== Presequence protease, mitochondrial (B4DH07), Homo sapiens ==

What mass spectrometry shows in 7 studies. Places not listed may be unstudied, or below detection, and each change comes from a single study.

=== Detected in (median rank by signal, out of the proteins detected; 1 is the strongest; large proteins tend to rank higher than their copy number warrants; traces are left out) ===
- craniopharyngioma [rank 370 of 5300 (1 study)]
- colon organoids [rank 450 of 3300 (1 study)]
- gingival fibroblasts (Homo sapiens with Human alphaherpesvirus 1) [rank 1000 of 5200 (1 study)]
- breast [rank 3100 of 7300 (1 study)]
- PC-3 cells [rank 3900 of 7500 (2 studies, 2700 to 5200)]
- U-87 MG cells [rank 4800 of 7400 (1 study)]
- A549 cells [rank 5200 of 8200 (1 study)]

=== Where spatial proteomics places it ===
- mitochondrion [HEK293 cells]

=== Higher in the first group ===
- surgically resected breast tissue from patients with triple-negative breast cancer | triple-negative breast tumor vs matched adjacent non-tumor tissue | 1.6x (n=9)